Rattus norvegicus Snx25, Sorting nexin 25

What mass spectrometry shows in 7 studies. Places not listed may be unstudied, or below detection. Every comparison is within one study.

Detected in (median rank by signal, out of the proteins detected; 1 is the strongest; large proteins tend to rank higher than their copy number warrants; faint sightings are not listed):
* frontal cortex [#2600 of 6700 (1 study)]
* hippocampus [#4600 of 8500 (2 studies, 4400 to 4800)]
* INS-1E cells [#5300 of 10000 (1 study)]
* neurointermediate lobe of pituitary [#4700 of 7400 (2 studies, 4200 to 5200)]

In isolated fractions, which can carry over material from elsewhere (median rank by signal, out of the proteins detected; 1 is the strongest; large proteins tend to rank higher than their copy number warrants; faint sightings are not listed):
* INS-1E cells, membranes [#2800 of 9300 (1 study)]

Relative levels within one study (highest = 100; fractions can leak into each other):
* fractions of INS-1E cells: membranes 100, whole 34, nucleus 15

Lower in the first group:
* 7-day myotubes vs undifferentiated myoblasts — membrane-enriched fraction of rat L6 myoblast cell line differentiated into myotubes — 2× (n=3)

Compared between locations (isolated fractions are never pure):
* membrane fraction vs total lysate — Rattus norvegicus INS-1E cells — 2.4× higher (n=3)
* nucleus vs total lysate — Rattus norvegicus INS-1E cells — 2× lower (n=3)